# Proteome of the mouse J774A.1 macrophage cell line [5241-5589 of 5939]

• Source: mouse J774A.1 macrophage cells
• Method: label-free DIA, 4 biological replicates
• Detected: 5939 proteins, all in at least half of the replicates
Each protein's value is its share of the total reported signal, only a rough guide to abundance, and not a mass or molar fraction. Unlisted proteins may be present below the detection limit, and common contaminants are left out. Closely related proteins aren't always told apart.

Gene name,Name,Amount (ppm),Found in
Agpat2,1-acyl-sn-glycerol-3-phosphate acyltransferase beta,3,3/4
Cpeb4,Cytoplasmic polyadenylation element-binding protein 4,3,3/4
Aagab,Alpha- and gamma-adaptin-binding protein p34,2.9,3/4
Znf263,Zinc finger protein 263,2.9,4/4
Lrrc8a,Volume-regulated anion channel subunit LRRC8A,2.9,3/4
Zfp36l1,mRNA decay activator protein ZFP36L1,2.9,3/4
Bicra,BRD4-interacting chromatin-remodeling complex-associated protein,2.9,3/4
Extl3,Exostosin-like 3,2.9,4/4
Tanc2,Protein TANC2,2.9,3/4
Mettl14,N(6)-adenosine-methyltransferase non-catalytic subunit METTL14,2.9,4/4
Skp2,S-phase kinase-associated protein 2,2.9,4/4
Smpd1,Sphingomyelin phosphodiesterase,2.9,4/4
Abhd17c,Alpha/beta hydrolase domain-containing protein 17C,2.9,3/4
Bicral,BRD4-interacting chromatin-remodeling complex-associated protein-like,2.9,4/4
Selenoo,"Protein adenylyltransferase SelO, mitochondrial",2.9,3/4
Cdca7l,Cell division cycle-associated 7-like protein,2.9,4/4
Tfdp1,Transcription factor Dp-1,2.9,3/4
Zranb3,DNA annealing helicase and endonuclease ZRANB3,2.9,4/4
Churc1,Protein Churchill,2.9,4/4
Cop1,E3 ubiquitin-protein ligase COP1,2.9,4/4
Pdcd7,Programmed cell death protein 7,2.9,3/4
Serinc3,Serine incorporator 3,2.9,2/4
Ralgapa2,Ral GTPase-activating protein subunit alpha-2,2.9,4/4
Kmt5c,Histone-lysine N-methyltransferase KMT5C,2.9,4/4
Tsen2,tRNA-splicing endonuclease subunit Sen2,2.8,3/4
Igf1r,Insulin-like growth factor 1 receptor,2.8,4/4
Timm22,Mitochondrial import inner membrane translocase subunit Tim22,2.8,3/4
Abraxas1,BRCA1-A complex subunit Abraxas 1,2.8,2/4
Qsox1,Sulfhydryl oxidase 1,2.8,4/4
Cbx6,Chromobox protein homolog 6,2.8,3/4
Guf1,"Translation factor Guf1, mitochondrial",2.8,4/4
Dis3l,DIS3-like exonuclease 1,2.8,4/4
Tet2,Methylcytosine dioxygenase TET2,2.8,3/4
Ubtd1,Ubiquitin domain-containing protein 1,2.8,2/4
Dapk1,Death-associated protein kinase 1,2.8,4/4
Ubxn6,UBX domain-containing protein 6,2.8,2/4
Gvin1,Interferon-induced very large GTPase 1,2.8,3/4
Hps3,BLOC-2 complex member HPS3,2.8,3/4
B3GNT2,"N-acetyllactosaminide beta-1,3-N-acetylglucosaminyltransferase 2",2.8,4/4
Znf48,Zinc finger protein 48,2.8,4/4
Atm,Serine-protein kinase ATM,2.8,3/4
Zcchc7,Zinc finger CCHC domain-containing protein 7,2.8,3/4
Rbsn,Rabenosyn-5,2.8,4/4
Ggct,Gamma-glutamylcyclotransferase,2.8,3/4
Bacc1,BPTF-associated chromatin complex component 1,2.8,3/4
Rcor3,REST corepressor 3,2.8,4/4
Ska3,SKA complex subunit 3,2.8,3/4
Brap,BRCA1-associated protein,2.8,3/4
Ndufb1,NADH dehydrogenase [ubiquinone] 1 beta subcomplex subunit 1,2.8,2/4
Lrba,Lipopolysaccharide-responsive and beige-like anchor protein,2.8,4/4
Cenpp,Centromere protein P,2.8,4/4
Rufy3,Protein RUFY3,2.8,3/4
Galnt6,Polypeptide N-acetylgalactosaminyltransferase 6,2.7,4/4
Zdhhc21,Palmitoyltransferase ZDHHC21,2.7,3/4
Nudt4,Diphosphoinositol polyphosphate phosphohydrolase 2,2.7,2/4
Gpam,"Glycerol-3-phosphate acyltransferase 1, mitochondrial",2.7,4/4
Tent2,Poly(A) RNA polymerase GLD2,2.7,4/4
Nprl3,GATOR1 complex protein NPRL3,2.7,3/4
C2cd5,C2 domain-containing protein 5,2.7,3/4
Avl9,Late secretory pathway protein AVL9 homolog,2.7,4/4
Raet1a,Retinoic acid early-inducible protein 1-alpha,2.7,2/4
Tbpl1,TATA box-binding protein-like 1,2.7,3/4
Vhl,von Hippel-Lindau disease tumor suppressor,2.7,4/4
Ino80d,INO80 complex subunit D,2.7,3/4
Mocos,Molybdenum cofactor sulfurase,2.7,2/4
Cbr2,Carbonyl reductase [NADPH] 2,2.7,3/4
Traf2,TNF receptor-associated factor 2,2.7,4/4
Nlrp1b,"NACHT, LRR and PYD domains-containing protein 1b allele 1",2.7,3/4
Tfeb,Transcription factor EB,2.7,3/4
Lcmt2,tRNA wybutosine-synthesizing protein 4,2.7,3/4
Abl1,Tyrosine-protein kinase ABL1,2.7,4/4
Zc3h3,Zinc finger CCCH domain-containing protein 3,2.7,4/4
Hps5,BLOC-2 complex member HPS5,2.7,3/4
Phkb,Phosphorylase b kinase regulatory subunit beta,2.6,2/4
Rrad,GTP-binding protein RAD,2.6,4/4
Uap1,UDP-N-acetylhexosamine pyrophosphorylase,2.6,3/4
Zswim8,Zinc finger SWIM domain-containing protein 8,2.6,3/4
Rmc1,Regulator of MON1-CCZ1 complex,2.6,4/4
Cxcr4,C-X-C chemokine receptor type 4,2.6,3/4
Tbxas1,Thromboxane-A synthase,2.6,3/4
Edil3,EGF-like repeat and discoidin I-like domain-containing protein 3,2.6,3/4
Xpa,DNA repair protein complementing XP-A cells homolog,2.6,3/4
Alg9,"Alpha-1,2-mannosyltransferase ALG9",2.6,3/4
Tmed3,Transmembrane emp24 domain-containing protein 3,2.6,4/4
Ddx11,ATP-dependent DNA helicase DDX11,2.6,4/4
Asxl2,Putative Polycomb group protein ASXL2,2.6,4/4
Rnf31,E3 ubiquitin-protein ligase RNF31,2.6,3/4
Ppfia2,Liprin-alpha-2,2.6,3/4
Aldh5a1,"Succinate-semialdehyde dehydrogenase, mitochondrial",2.6,3/4
Itfg2,KICSTOR complex protein ITFG2,2.6,4/4
Polr2i,DNA-directed RNA polymerase II subunit RPB9,2.6,4/4
Rabep2,Rab GTPase-binding effector protein 2,2.6,3/4
Brat1,Integrator complex assembly factor BRAT1,2.6,3/4
Entpd5,Ectonucleoside triphosphate diphosphohydrolase 5,2.6,4/4
Il2rg,Cytokine receptor common subunit gamma,2.6,4/4
Commd10,COMM domain-containing protein 10,2.6,3/4
Plekhg3,Pleckstrin homology domain-containing family G member 3,2.6,4/4
Slc30a5,Proton-coupled zinc antiporter SLC30A5,2.6,4/4
Smyd2,N-lysine methyltransferase SMYD2,2.6,4/4
Pank4,4'-phosphopantetheine phosphatase,2.6,2/4
Nmnat1,Nicotinamide/nicotinic acid mononucleotide adenylyltransferase 1,2.6,3/4
Klhl42,Kelch-like protein 42,2.5,4/4
Paat,ATPase PAAT,2.5,2/4
Stard8,StAR-related lipid transfer protein 8,2.5,3/4
Zng1,Zinc-regulated GTPase metalloprotein activator 1,2.5,3/4
Katna1,Katanin p60 ATPase-containing subunit A1,2.5,3/4
Cd9,CD9 antigen,2.5,3/4
Hpdl,4-hydroxyphenylpyruvate dioxygenase-like protein,2.5,3/4
Zcchc2,Zinc finger CCHC domain-containing protein 2,2.5,4/4
Lrif1,Ligand-dependent nuclear receptor-interacting factor 1,2.5,4/4
Cerk,Ceramide kinase,2.5,2/4
Psme4,Proteasome activator complex subunit 4,2.5,3/4
Taf1c,TATA box-binding protein-associated factor RNA polymerase I subunit C,2.5,4/4
Gzf1,GDNF-inducible zinc finger protein 1,2.5,4/4
Map3k4,Mitogen-activated protein kinase kinase kinase 4,2.5,4/4
Itfg1,T-cell immunomodulatory protein,2.5,2/4
Fpgs,"Folylpolyglutamate synthase, mitochondrial",2.5,4/4
Zfhx3,Zinc finger homeobox protein 3,2.5,4/4
Arpc1a,Actin-related protein 2/3 complex subunit 1A,2.5,3/4
Bltp3b,Bridge-like lipid transfer protein family member 3B,2.5,4/4
Rxra/Rxrb,Retinoic acid receptor RXR-alpha,2.5,4/4
Ankrd49,Ankyrin repeat domain-containing protein 49,2.5,3/4
Slc25a25,Mitochondrial adenyl nucleotide antiporter SLC25A25,2.5,4/4
Ccz1,Vacuolar fusion protein CCZ1 homolog,2.5,4/4
Dnmbp,Dynamin-binding protein,2.5,3/4
Dnajc16,DnaJ homolog subfamily C member 16,2.5,2/4
Caskin2,Caskin-2,2.5,3/4
Bcas3,BCAS3 microtubule associated cell migration factor,2.5,3/4
Zfyve27,Protrudin,2.5,4/4
Ring1,E3 ubiquitin-protein ligase RING1,2.5,4/4
Relch,RAB11-binding protein RELCH,2.5,3/4
Tlk1,Serine/threonine-protein kinase tousled-like 1,2.5,3/4
Myo7a,Unconventional myosin-VIIa,2.5,4/4
Zdhhc6,Palmitoyltransferase ZDHHC6,2.5,4/4
Ankrd13a,Ankyrin repeat domain-containing protein 13A,2.5,3/4
Wdr90,WD repeat-containing protein 90,2.5,3/4
Ccdc92,Coiled-coil domain-containing protein 92,2.5,3/4
Ttc17,Tetratricopeptide repeat protein 17,2.4,3/4
Trim41,E3 ubiquitin-protein ligase TRIM41,2.4,4/4
Fbxo11,F-box only protein 11,2.4,4/4
Zfyve19,Abscission/NoCut checkpoint regulator,2.4,3/4
Rmnd1,Required for meiotic nuclear division protein 1 homolog,2.4,4/4
Pycr1,"Pyrroline-5-carboxylate reductase 1, mitochondrial",2.4,3/4
Dmxl1,DmX-like protein 1,2.4,3/4
Trappc9,Trafficking protein particle complex subunit 9,2.4,4/4
Prkd3,Serine/threonine-protein kinase D3,2.4,4/4
Setd7,Histone-lysine N-methyltransferase SETD7,2.4,4/4
Galt,Galactose-1-phosphate uridylyltransferase,2.4,2/4
Smg6,Telomerase-binding protein EST1A,2.4,4/4
Casp2,Caspase-2,2.4,2/4
Mettl15,12S rRNA N(4)-cytidine methyltransferase METTL15,2.4,4/4
Abhd4,(Lyso)-N-acylphosphatidylethanolamine lipase,2.4,2/4
Cpped1,Serine/threonine-protein phosphatase CPPED1,2.4,2/4
Tada1,Transcriptional adapter 1,2.4,3/4
Stam,Signal transducing adapter molecule 1,2.4,4/4
Dennd1a,DENN domain-containing protein 1A,2.4,3/4
Ogg1,N-glycosylase/DNA lyase,2.4,2/4
Tle1/Tle4,Transducin-like enhancer protein 1,2.4,3/4
Bcl2l11,Bcl-2-like protein 11,2.4,4/4
Atp13a2,Polyamine-transporting ATPase 13A2,2.4,3/4
Tsc22d4,TSC22 domain family protein 4,2.4,2/4
Mlycd,"Malonyl-CoA decarboxylase, mitochondrial",2.4,3/4
Supt20h,Transcription factor SPT20 homolog,2.4,4/4
Sh2b1,SH2B adapter protein 1,2.4,4/4
Iba57,"Iron-sulfur cluster assembly factor IBA57, mitochondrial",2.4,3/4
Znf668,Zinc finger protein 668,2.3,4/4
Kdm3a,Lysine-specific demethylase 3A,2.3,4/4
Flnb,Filamin-B,2.3,3/4
Snupn,Snurportin-1,2.3,4/4
Itgb1bp1,Integrin beta-1-binding protein 1,2.3,3/4
Ppp2r2d,Serine/threonine-protein phosphatase 2A 55 kDa regulatory subunit B delta isoform,2.3,4/4
Rex1bd,Required for excision 1-B domain-containing protein,2.3,2/4
Etfrf1,Electron transfer flavoprotein regulatory factor 1,2.3,2/4
Nfatc1,"Nuclear factor of activated T-cells, cytoplasmic 1",2.3,2/4
Lrp12,Low-density lipoprotein receptor-related protein 12,2.3,3/4
Camkk2,Calcium/calmodulin-dependent protein kinase kinase 2,2.3,3/4
Phc3,Polyhomeotic-like protein 3,2.3,3/4
Ap5b1,AP-5 complex subunit beta-1,2.3,3/4
Haus3,HAUS augmin-like complex subunit 3,2.3,2/4
Dcaf1,DDB1- and CUL4-associated factor 1,2.2,4/4
Jmjd8,JmjC domain-containing protein 8,2.2,2/4
Ly96,Lymphocyte antigen 96,2.2,4/4
Zfand5,AN1-type zinc finger protein 5,2.2,3/4
Obi1,ORC ubiquitin ligase 1,2.2,4/4
Myo10,Unconventional myosin-X,2.2,3/4
B4galt5,"Beta-1,4-galactosyltransferase 5",2.2,3/4
Nek6,Serine/threonine-protein kinase Nek6,2.2,3/4
Zdhhc3,Palmitoyltransferase ZDHHC3,2.2,4/4
Retreg2,Reticulophagy regulator 2,2.2,4/4
Tmem177,Transmembrane protein 177,2.2,2/4
Arih2,E3 ubiquitin-protein ligase ARIH2,2.2,4/4
Ddb2,DNA damage-binding protein 2,2.2,4/4
Rusf1,RUS family member 1,2.2,4/4
Tom1l2,TOM1-like protein 2,2.2,2/4
Cnrip1,CB1 cannabinoid receptor-interacting protein 1,2.2,3/4
Rpe,Ribulose-phosphate 3-epimerase,2.2,4/4
Rab7b,Ras-related protein Rab-7b,2.2,3/4
Pyroxd2,Pyridine nucleotide-disulfide oxidoreductase domain-containing protein 2,2.2,3/4
Orai1,Calcium release-activated calcium channel protein 1,2.2,3/4
Rps6kc1,Ribosomal protein S6 kinase delta-1,2.2,3/4
Rapgef2,Rap guanine nucleotide exchange factor 2,2.2,3/4
Micall1,MICAL-like protein 1,2.1,3/4
Gab2,GRB2-associated-binding protein 2,2.1,3/4
Esco2,N-acetyltransferase ESCO2,2.1,3/4
Tmem263,Transmembrane protein 263,2.1,2/4
Tifa,TRAF-interacting protein with FHA domain-containing protein A,2.1,3/4
Prorsd1,Prolyl-tRNA synthetase associated domain-containing protein 1,2.1,2/4
Rbm12b2/Rbm12b1,RNA-binding protein 12B-B,2.1,3/4
Kank2,KN motif and ankyrin repeat domain-containing protein 2,2.1,2/4
Stk11,Serine/threonine-protein kinase STK11,2.1,4/4
Wrn,Bifunctional 3'-5' exonuclease/ATP-dependent helicase WRN,2.1,3/4
Gpn3,GPN-loop GTPase 3,2.1,4/4
Chka,Choline kinase alpha,2.1,3/4
Galnt4,Polypeptide N-acetylgalactosaminyltransferase 4,2.1,2/4
Cd300ld3,CMRF35-like molecule 3,2.1,2/4
Rfxap,Regulatory factor X-associated protein,2.1,4/4
Camsap2,Calmodulin-regulated spectrin-associated protein 2,2.1,3/4
Rnf170,E3 ubiquitin-protein ligase RNF170,2.1,4/4
Uck2,Uridine-cytidine kinase 2,2.1,4/4
Tet3,Methylcytosine dioxygenase TET3,2.1,4/4
Tmem41a,Transmembrane protein 41A,2.1,2/4
Knl1,Outer kinetochore KNL1 complex subunit KNL1,2.1,3/4
Abhd1,Protein ABHD1,2.1,4/4
Znf710,Zinc finger protein 710,2.1,3/4
Slc9a1,Sodium/hydrogen exchanger 1,2.1,4/4
Ogfod1,Prolyl 3-hydroxylase OGFOD1,2.1,2/4
Npat,Protein NPAT,2.1,3/4
Rnf6,E3 ubiquitin-protein ligase RNF6,2.1,4/4
Zfp62,Zinc finger protein 62,2.1,3/4
Cir1,Corepressor interacting with RBPJ 1,2.1,2/4
Jarid2,Protein Jumonji,2.1,4/4
Elmod2,ELMO domain-containing protein 2,2,2/4
Traip,E3 ubiquitin-protein ligase TRAIP,2,4/4
Taf2,Transcription initiation factor TFIID subunit 2,2,3/4
Coa8,Cytochrome c oxidase assembly factor 8,2,4/4
Fam83h,Protein FAM83H,2,2/4
Ifnar2,Interferon alpha/beta receptor 2,2,4/4
Tmem237,Transmembrane protein 237,2,3/4
Dffa,DNA fragmentation factor subunit alpha,2,3/4
Ankrd28,Serine/threonine-protein phosphatase 6 regulatory ankyrin repeat subunit A,2,2/4
Atg13,Autophagy-related protein 13,2,4/4
Ercc1,DNA excision repair protein ERCC-1,2,2/4
Nab1,NGFI-A-binding protein 1,2,4/4
Znf609,Zinc finger protein 609,2,3/4
Baiap2,BAR/IMD domain-containing adapter protein 2,2,2/4
Setx,Probable helicase senataxin,2,3/4
Itprip,"Inositol 1,4,5-trisphosphate receptor-interacting protein",2,4/4
Msl2,E3 ubiquitin-protein ligase MSL2,2,3/4
Mtres1,Mitochondrial transcription rescue factor 1,2,4/4
Tasor,Protein TASOR,2,3/4
Nudt7,Peroxisomal coenzyme A diphosphatase NUDT7,2,3/4
Abhd17b,Alpha/beta hydrolase domain-containing protein 17B,2,2/4
Tmem222,Transmembrane protein 222,2,2/4
Dcp1a,mRNA-decapping enzyme 1A,2,2/4
Ttc39b,Tetratricopeptide repeat protein 39B,2,2/4
Kat8,Histone acetyltransferase KAT8,1.9,3/4
Ibtk,Inhibitor of Bruton tyrosine kinase,1.9,3/4
Ammecr1,Nuclear protein AMMECR1,1.9,2/4
Siglec12,Sialic acid-binding Ig-like lectin 12,1.9,4/4
Spc24,Kinetochore protein Spc24,1.9,3/4
Gatad1,GATA zinc finger domain-containing protein 1,1.9,2/4
Hdac3,Histone deacetylase 3,1.9,3/4
Terf1,Telomeric repeat-binding factor 1,1.9,3/4
Kat2a,Histone acetyltransferase KAT2A,1.9,3/4
Sdf4,45 kDa calcium-binding protein,1.9,2/4
Znf280d,Zinc finger protein 280D,1.9,3/4
Q8K207,Uncharacterized protein C1orf21 homolog,1.9,4/4
Sos1,Son of sevenless homolog 1,1.9,2/4
Fbxo4,F-box only protein 4,1.9,4/4
Topors,E3 ubiquitin-protein ligase Topors,1.9,2/4
Psmc3ip,Homologous-pairing protein 2 homolog,1.9,3/4
Msantd2,Myb/SANT-like DNA-binding domain-containing protein 2,1.9,4/4
Klhl7,Kelch-like protein 7,1.9,3/4
Tonsl,Tonsoku-like protein,1.9,4/4
Wdr45,WD repeat domain phosphoinositide-interacting protein 4,1.9,3/4
F8a1,40-kDa huntingtin-associated protein,1.9,3/4
Osbpl11,Oxysterol-binding protein-related protein 11,1.9,2/4
Ssh2,Protein phosphatase Slingshot homolog 2,1.9,2/4
Mgat4a,"Alpha-1,3-mannosyl-glycoprotein 4-beta-N-acetylglucosaminyltransferase A",1.9,4/4
Bhlhe41,Class E basic helix-loop-helix protein 41,1.9,3/4
Mtfmt,"Methionyl-tRNA formyltransferase, mitochondrial",1.9,3/4
Dyrk1a,Dual specificity tyrosine-phosphorylation-regulated kinase 1A,1.8,3/4
Rhof,Rho-related GTP-binding protein RhoF,1.8,3/4
Tsc1,Hamartin,1.8,4/4
Gpcpd1,Glycerophosphocholine phosphodiesterase GPCPD1,1.8,3/4
Gabpb2,GA-binding protein subunit beta-2,1.8,3/4
Arhgap26,Rho GTPase-activating protein 26,1.8,3/4
Usp3,Ubiquitin carboxyl-terminal hydrolase 3,1.8,4/4
Kcnk13,Potassium channel subfamily K member 13,1.8,3/4
Smox,Spermine oxidase,1.8,3/4
Sbf2,Myotubularin-related protein 13,1.8,2/4
Trip4,Activating signal cointegrator 1,1.8,2/4
Aph1a,Gamma-secretase subunit APH-1A,1.8,3/4
Nfat5,Nuclear factor of activated T-cells 5,1.8,4/4
P10404,MLV-related proviral Env polyprotein,1.8,2/4
Slbp,Histone RNA hairpin-binding protein,1.8,2/4
Atf2,Cyclic AMP-dependent transcription factor ATF-2,1.8,4/4
Nde1,Nuclear distribution protein nudE homolog 1,1.8,3/4
Kcnn4,Intermediate conductance calcium-activated potassium channel protein 4,1.8,2/4
Osbpl10,Oxysterol-binding protein-related protein 10,1.8,4/4
Osbpl1a,Oxysterol-binding protein-related protein 1,1.8,3/4
Cnnm4,Metal transporter CNNM4,1.8,2/4
Tdp2,Tyrosyl-DNA phosphodiesterase 2,1.8,3/4
Sipa1l3,Signal-induced proliferation-associated 1-like protein 3,1.7,3/4
Nin,Ninein,1.7,4/4
Sec61a2,Protein transport protein Sec61 subunit alpha isoform 2,1.7,2/4
Tango6,Transport and Golgi organization protein 6 homolog,1.7,3/4
Cep152,Centrosomal protein of 152 kDa,1.7,4/4
Tasor2,Protein TASOR 2,1.7,3/4
Gmnn,Geminin,1.7,2/4
Ctnnb1,Catenin beta-1,1.7,3/4
Txnrd3,Thioredoxin reductase 3,1.7,2/4
Tnip2,TNFAIP3-interacting protein 2,1.7,2/4
Ephx1,Epoxide hydrolase 1,1.7,2/4
Ttc4,Tetratricopeptide repeat protein 4,1.7,3/4
Yif1a,Protein YIF1A,1.7,4/4
Pkmyt1,Membrane-associated tyrosine- and threonine-specific cdc2-inhibitory kinase,1.7,4/4
Mtmr12,Myotubularin-related protein 12,1.7,4/4
Spred2,"Sprouty-related, EVH1 domain-containing protein 2",1.7,3/4
Rab20,Ras-related protein Rab-20,1.7,4/4
Mitd1,MIT domain-containing protein 1,1.7,3/4
Dus2,tRNA-dihydrouridine(20) synthase [NAD(P)+]-like,1.7,4/4
Fas,Tumor necrosis factor receptor superfamily member 6,1.7,4/4
Myh7b,Myosin-7B,1.7,4/4
Q8VCE4,Uncharacterized protein C9orf40 homolog,1.7,2/4
Odf2,Outer dense fiber protein 2,1.7,4/4
Samd4b,Protein Smaug homolog 2,1.6,4/4
Gda,Guanine deaminase,1.6,2/4
Mterf4,"Transcription termination factor 4, mitochondrial",1.6,3/4
Wdr47,WD repeat-containing protein 47,1.6,3/4
Gtpbp3,"5-taurinomethyluridine-[tRNA] synthase subunit GTPB3, mitochondrial",1.6,2/4
Fyco1,FYVE and coiled-coil domain-containing protein 1,1.6,3/4
Rps6kb1,Ribosomal protein S6 kinase beta-1,1.6,2/4
Syngr1,Synaptogyrin-1,1.6,2/4
Tbce,Tubulin-specific chaperone E,1.6,2/4
Bend3,BEN domain-containing protein 3,1.6,4/4
Ydjc,Carbohydrate deacetylase,1.6,4/4
Fibp,Acidic fibroblast growth factor intracellular-binding protein,1.6,3/4
Ubr3,E3 ubiquitin-protein ligase UBR3,1.6,4/4
Nfx1,Transcriptional repressor NF-X1,1.6,4/4
Kif1b,Kinesin-like protein KIF1B,1.6,2/4
Pfkfb2,"6-phosphofructo-2-kinase/fructose-2,6-bisphosphatase 2",1.6,3/4
Map2k7,Dual specificity mitogen-activated protein kinase kinase 7,1.6,4/4
Stat5b,Signal transducer and activator of transcription 5B,1.6,3/4
Brms1,Breast cancer metastasis-suppressor 1 homolog,1.6,2/4
Rgl3,Ral guanine nucleotide dissociation stimulator-like 3,1.6,3/4
Ebag9,Receptor-binding cancer antigen expressed on SiSo cells,1.6,4/4
Mocs1,Molybdenum cofactor biosynthesis protein 1,1.6,3/4
Pak4,Serine/threonine-protein kinase PAK 4,1.6,3/4